## Homo sapiens MRI1, Methylthioribose-1-phosphate isomerase (entries 1 to 236 of 710)

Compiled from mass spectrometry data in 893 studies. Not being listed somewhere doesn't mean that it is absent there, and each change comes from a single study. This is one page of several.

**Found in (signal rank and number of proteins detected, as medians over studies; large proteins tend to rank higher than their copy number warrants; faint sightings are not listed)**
blood | #370 of 3400 (1 study)
1321N1 cells | #970 of 11000 (1 study)
prostate tumor orthograft (Homo sapiens with Mus musculus) | #520 of 3000 (1 study)
kidney tubules | #700 of 5000 (1 study)
neuroblastoma cells | #700 of 3800 (1 study)
intervertebral disc | #480 of 1400 (1 study)
HAP1 cells | #1200 of 7000 (12 studies, middle half 1000 to 1600)
QBI-293 cells | #1200 of 7000 (1 study)
Flp-In 293 cells | #1200 of 7700 (1 study)
Merkel cell carcinoma xenograft tumor (Homo sapiens with Mus musculus) | #1500 of 11000 (1 study)
PLB-985 cells | #1100 of 5900 (1 study)
MD55A3 cells | #1300 of 7700 (1 study)
intrahepatic cholangiocarcinoma cell lines | #790 of 2700 (1 study)
MDA-MB-468 cells | #1200 of 5600 (5 studies, 840 to 1900)
LS180 cells | #1600 of 11000 (1 study)
Caki-2 cells | #900 of 3300 (1 study)
HEK293 Flp-In cells | #1400 of 8400 (1 study)
jejunal enteroids | #1300 of 6700 (1 study)
MFM223 and MDA-MB-231 cells | #1300 of 6900 (1 study)
A375 cells | #1200 of 5800 (15 studies, middle half 980 to 1400)
HEK293T cells | #1200 of 5100 (48 studies, middle half 840 to 1500)
MDA-MB-415 cells | #1000 of 4000 (1 study)
JeKo-1 cells | #1200 of 5500 (1 study)
epidermis | #860 of 2600 (1 study)
A375R cells | #1300 of 5600 (1 study)
U1 cells (Homo sapiens with Human immunodeficiency virus 1) | #1400 of 6400 (1 study)
red blood cells | #510 of 840 (3 studies, 460 to 570)
Expi293F cells | #1000 of 3400 (1 study)
OE33 cells | #1300 of 5500 (1 study)
H4 neuroglioma cells | #1000 of 3500 (1 study)
HEK293A cells | #1200 of 4400 (1 study)
OSU-CLL cells | #530 of 840 (1 study)
organotypic epidermis | #1500 of 6700 (1 study)
OVSAHO cells | #1300 of 5000 (1 study)
OCI-AML5 cells | #1400 of 5900 (1 study)
placenta barrier model | #1600 of 7000 (1 study)
MOLM-13 cells | #1300 of 4800 (4 studies, 520 to 1300)
HPNE cells | #1300 of 4900 (1 study)
skin dermal-epidermal junction | #570 of 920 (1 study)
SW620 cells | #1500 of 6500 (5 studies, 800 to 1800)
KBM-7 cells | #1600 of 7500 (1 study)
head and neck squamous cell carcinoma tumor | #1800 of 9200 (1 study)
SNU-423 cells | #1500 of 6600 (1 study)
LNCaP AI cells | #1600 of 6700 (1 study)
lens | #570 of 880 (2 studies, 510 to 620)
HMy2.C1R cells | #1700 of 7700 (1 study)
skin tumor | #1500 of 6500 (1 study)
Ewing sarcoma xenograft tumors (Homo sapiens with Mus musculus) | #1400 of 5600 (1 study)
BJ-5ta cells | #1500 of 6400 (1 study)
WaGa cells (Homo sapiens with Merkel cell polyomavirus) | #1300 of 4200 (1 study)
HSB-2 cells | #1100 of 3300 (1 study)
A673 cells | #1500 of 5900 (2 studies, 1500 to 1600)
SCC61 cells | #1100 of 3300 (1 study)
lymphoma cell lines | #1900 of 9100 (1 study)
ME-1 cells | #1500 of 5800 (1 study)
T cells | #1300 of 4400 (3 studies, 1200 to 2200)
HEK293 cells | #1600 of 6000 (46 studies, middle half 1000 to 1900)
patient-derived tumoroids | #1600 of 6600 (1 study)
MUTZ-3 cells | #1300 of 4200 (1 study)
tonsil | #1400 of 5000 (1 study)
PeTa cells | #1200 of 3700 (1 study)
neuroepithelial stem cells | #1200 of 3200 (1 study)
KCNR cells | #1900 of 8700 (1 study)
tear fluid | #1100 of 3100 (4 studies, 940 to 1600)
HL-60 cells | #1400 of 4600 (6 studies, 740 to 2500)
H1299 cells | #1800 of 7300 (3 studies, 1300 to 2000)
SEM cells | #1900 of 8100 (1 study)
BT-474 cells | #1600 of 6100 (3 studies, 150 to 2000)
bladder cancer cell lines | #1500 of 4900 (1 study)
PANC-1 and stellate cell co-culture | #950 of 2000 (1 study)
A2780 cells | #1800 of 7300 (3 studies, 1200 to 2500)
LM3 cells | #1600 of 5300 (1 study)
BT40 cells | #1500 of 4600 (1 study)
trophoblast stem cells | #1600 of 5200 (2 studies, 1300 to 1800)
PC-3 cells | #1700 of 6400 (9 studies, middle half 1600 to 2100)
T24 cells | #1500 of 4400 (4 studies, 1100 to 2300)
skeletal muscle | #1500 of 4700 (3 studies, 1400 to 2800)
C1R cells | #1100 of 2200 (1 study)
EOL-1 cells | #1700 of 5900 (1 study)
Huh7 xenograft tumor (Homo sapiens with Mus musculus) | #1500 of 4400 (1 study)
HaCaT cells | #1600 of 5300 (6 studies, 1200 to 2000)
Kasumi-1 cells | #1500 of 4500 (3 studies, 680 to 2400)
HCC1937 cells | #1400 of 4100 (1 study)
1BR3-hTERT cells | #1900 of 7400 (1 study)
tumor | #1800 of 6200 (1 study)
CD4+ CAR-T cells | #1600 of 5100 (1 study)
mesenchymal stem cells | #1900 of 6900 (2 studies, 1300 to 2400)
MelJuSo cells | #1600 of 5000 (2 studies, 1300 to 2000)
iPSC-derived astrocytes (Homo sapiens with JC polyomavirus) | #2000 of 7600 (1 study)
MV4-11 cells | #1800 of 6300 (6 studies, 1200 to 2400)
AC16 cells (Homo sapiens with Severe acute respiratory syndrome coronavirus 2) | #1500 of 4400 (1 study)
LS1034 cells | #2000 of 7900 (1 study)
CD8+ CAR-T cells | #1800 of 6400 (1 study)
GSC456 glioblastoma stem cells | #1900 of 7000 (1 study)
IMR-90 cells | #2000 of 7500 (1 study)
lentoid bodies | #2200 of 8700 (1 study)
Mast97 cells | #2200 of 8700 (1 study)
SK-N-BE(2) cells | #1900 of 6600 (2 studies, 1800 to 2000)
N/TERT keratinocytes | #1600 of 4700 (1 study)
OPM-2 cells | #2100 of 8100 (1 study)
endometrium | #1500 of 4000 (1 study)
bronchial epithelial cells (Homo sapiens with Severe acute respiratory syndrome coronavirus 2) | #1700 of 5400 (1 study)
LM2 cells | #2000 of 7400 (1 study)
blastocyst | #1800 of 5800 (1 study)
CCRF-CEM cells | #1400 of 3600 (1 study)
IGROV1 cells | #1700 of 5200 (1 study)
bronchial epithelial cells (Homo sapiens with Severe acute respiratory syndrome-related coronavirus) | #1800 of 5400 (1 study)
Mono-Mac-6 cells | #1900 of 6000 (1 study)
RKO cells | #1800 of 5600 (8 studies, middle half 1200 to 1900)
skin organoid epidermis | #2000 of 7100 (1 study)
MKL-1 cells (Homo sapiens with Merkel cell polyomavirus) | #1500 of 3900 (1 study)
anterior lens capsule | #1800 of 5500 (1 study)
bone marrow mesenchymal progenitor cells | #1400 of 3500 (1 study)
enteroids | #1900 of 6300 (1 study)
K562 cells | #1900 of 5900 (23 studies, middle half 1500 to 2400)
foreskin fibroblasts | #2100 of 7200 (1 study)
JSQ-3 cells | #1400 of 3300 (1 study)
pancreatic islets | #1900 of 5800 (2 studies, 1500 to 2300)
SK-N-BE(2) cells (Homo sapiens with Human alphaherpesvirus 3) | #1800 of 5600 (1 study)
peripheral blood leukocytes | #1600 of 4100 (1 study)
JJN-3 cells | #2300 of 8400 (1 study)
SU-DIPGXIII cells | #1300 of 2600 (1 study)
H460 cells | #2000 of 6500 (1 study)
cultured cancer cells | #2300 of 8300 (1 study)
HGEK-16 gingival keratinocytes (Homo sapiens with Aggregatibacter aphrophilus with Aggregatibacter actinomycetemcomitans) | #1400 of 3300 (1 study)
MAST109 cells | #2300 of 8700 (1 study)
K029A cells | #2000 of 6300 (1 study)
SW480 and SW620 cells | #1500 of 3700 (1 study)
Huh7 cells | #2200 of 7400 (9 studies, middle half 1500 to 3300)
teratoma | #1500 of 3400 (1 study)
pancreatic stellate cells | #1600 of 4200 (1 study)
MEL202 R625G-DEG cells | #2300 of 7900 (1 study)
22Rv1 cells | #1800 of 5100 (6 studies, 1300 to 2200)
LX-2 cells | #2200 of 7300 (2 studies, 1800 to 2600)
COR-L24 cells | #2400 of 8500 (1 study)
melanoma | #2200 of 7300 (3 studies, 1700 to 2600)
HGEK-16 gingival keratinocytes (Homo sapiens with Aggregatibacter aphrophilus) | #1500 of 3300 (1 study)
MNT-1 cells | #2000 of 5800 (2 studies, 1200 to 2700)
skeletal muscle fibers | #1500 of 3200 (1 study)
intervertebral disc (Homo sapiens with Mycobacterium tuberculosis) | #970 of 1400 (1 study)
memory T cells | #1900 of 5500 (1 study)
Hep3B2.1-7 cells | #2100 of 6600 (1 study)
THP-1 macrophages (Homo sapiens with Vaccinia virus) | #2200 of 7200 (1 study)
NALM-6 cells | #2400 of 8100 (1 study)
differentiated neurons | #1500 of 3200 (1 study)
intestinal epithelial cell monolayers | #2000 of 5500 (1 study)
A549-ACE2 cells (Homo sapiens with Severe acute respiratory syndrome coronavirus 2) | #2000 of 5700 (3 studies, 820 to 3000)
mammary xenograft tumor (Homo sapiens with Mus musculus) | #2400 of 8100 (1 study)
OECM-1 cells | #2200 of 6700 (1 study)
CD34+ hematopoietic stem/progenitor cells | #2200 of 7000 (1 study)
T-REx-293 cells | #2300 of 7100 (2 studies, 1700 to 2800)
GAMG cells | #2200 of 7000 (2 studies, 2000 to 2500)
exocrine pancreas | #2000 of 5800 (2 studies, 1800 to 2300)
HEK293T cells (Homo sapiens with Severe acute respiratory syndrome coronavirus 2) | #1900 of 5200 (1 study)
cancer cell lines | #2200 of 6900 (2 studies, 1700 to 2800)
SCaBER cells | #2000 of 5400 (1 study)
HGEK-16 gingival keratinocytes | #1500 of 3100 (1 study)
TEX cells | #2200 of 6800 (1 study)
LP-1 cells | #2400 of 8100 (1 study)
A549 cells (Homo sapiens with Simian adenovirus Y25 with Severe acute respiratory syndrome coronavirus 2) | #2200 of 6400 (1 study)
DKFZ-BT40 cells | #2000 of 5600 (1 study)
PNT1A cells | #2000 of 5300 (1 study)
WPMY-1 cells | #1500 of 3100 (1 study)
pheochromocytoma cells | #1700 of 3600 (1 study)
SKM-1 cells | #2100 of 6000 (1 study)
SH-SY5Y cells | #2400 of 7500 (11 studies, middle half 2100 to 2800)
SIG-M5 cells | #2100 of 5800 (1 study)
DKFZ-BT66 cells | #2100 of 5700 (1 study)
HBEC3-KT cells | #1900 of 4600 (1 study)
OCI-AML2 cells | #2200 of 6100 (1 study)
Panc-1 cells | #2200 of 6200 (6 studies, 840 to 3100)
HMEC-1 cells | #1600 of 3300 (1 study)
RT-112 cells | #1400 of 2600 (1 study)
SUP-T1 cells | #1600 of 3100 (1 study)
KM12C cells | #2300 of 6800 (1 study)
hepatocytes | #1800 of 4100 (5 studies, 1600 to 3000)
NCI-H1975 cells | #2500 of 7900 (1 study)
DAOY cells | #2200 of 5900 (2 studies, 1800 to 2500)
breast tumor | #1900 of 4700 (4 studies, 1400 to 2500)
BT-549 cells | #2300 of 7000 (3 studies, 2300 to 2800)
SK-N-SH cells (Homo sapiens with Severe acute respiratory syndrome coronavirus 2) | #1900 of 4600 (1 study)
HT-1080 cells | #2000 of 5000 (5 studies, 1300 to 3100)
Ishikawa cells | #2100 of 5400 (2 studies, 2000 to 2100)
SCC13 cells | #1900 of 4400 (1 study)
H441 cells | #2500 of 7700 (2 studies, 2100 to 2900)
cerebral cortex | #2200 of 6100 (2 studies, 1800 to 2600)
A549 cells (Homo sapiens with Influenza A virus) | #2400 of 7100 (4 studies, 2300 to 3500)
olfactory neuroepithelial cells | #1500 of 2900 (1 study)
SUM159PT cells | #2100 of 5600 (5 studies, 1400 to 3000)
embryoid bodies | #2400 of 7200 (1 study)
U937 cells | #2100 of 5400 (6 studies, 1500 to 2600)
CD4+CCR6+ T cells | #2000 of 5000 (1 study)
MM6 cells | #2200 of 5900 (1 study)
KM12L4a cells | #2100 of 5600 (1 study)
MCF10A cells | #2400 of 7200 (5 studies, 1500 to 2700)
SQ20B cells | #1600 of 3200 (1 study)
SW480 cells | #2500 of 7400 (6 studies, 1200 to 3200)
NCI-H2030 cells | #2200 of 5600 (2 studies, 1900 to 2400)
primary hepatocytes | #2100 of 5400 (2 studies, 2000 to 2200)
epidermis of skin equivalent | #1700 of 3700 (1 study)
imBMEP-A cells | #1700 of 3500 (1 study)
jejunal mucosa | #2300 of 6400 (1 study)
articular chondrocytes | #2500 of 7200 (1 study)
A549-ACE2 cells | #2200 of 5700 (3 studies, 800 to 3300)
dermal microvascular endothelial cells | #2400 of 6700 (2 studies, 2100 to 2600)
SK-MEL-28 cells | #3000 of 11000 (1 study)
UM-UC-3 cells | #2100 of 5200 (1 study)
KG-1 cells | #2200 of 6000 (1 study)
placental villi | #1600 of 3200 (1 study)
iPSC-derived myoblasts | #2200 of 5700 (1 study)
cholangiocytes | #2500 of 7500 (1 study)
iPSC-derived dopaminergic neurons | #2700 of 8800 (1 study)
RD cells | #2600 of 7700 (2 studies, 2000 to 3100)
leukemic stem/progenitor cells | #2600 of 7800 (1 study)
HGEK-16 gingival keratinocytes (Homo sapiens with Aggregatibacter actinomycetemcomitans) | #1700 of 3300 (1 study)
Huh1 cells | #2200 of 5900 (2 studies, 2100 to 2400)
placental villi (Homo sapiens with Zika virus) | #1700 of 3200 (1 study)
stem cell-derived cardiomyocyte aggregates | #1800 of 4000 (1 study)
choroid plexus organoids | #2300 of 6300 (1 study)
THP-1 cells | #2300 of 5900 (12 studies, middle half 1600 to 3100)
SK-MEL-147 cells | #2600 of 8000 (1 study)
Jurkat cells | #2400 of 6800 (9 studies, middle half 2300 to 2600)
myotubes | #2000 of 4800 (1 study)
MIA PaCa-2 cells | #2300 of 6100 (9 studies, middle half 2100 to 2400)
AsPC-1 cells | #2100 of 5300 (2 studies, 1500 to 2800)
entorhinal cortex | #2000 of 4800 (1 study)
KARPAS-45 cells | #1700 of 3400 (1 study)
pancreatic neuroendocrine neoplasm | #2500 of 7000 (1 study)
ovarian tumor | #2500 of 7300 (3 studies, 2100 to 3700)
NCI-H929 cells | #2700 of 8500 (1 study)
MCF-7 cells | #2100 of 5000 (27 studies, middle half 1700 to 2600)
NLF cells | #1800 of 3600 (1 study)
skin | #2100 of 5000 (4 studies, 1600 to 3200)
PL-21 cells | #2200 of 5700 (1 study)
THP-1 cells (Homo sapiens with Semliki Forest virus) | #2100 of 4900 (1 study)
KMS-34 cells | #2000 of 4700 (1 study)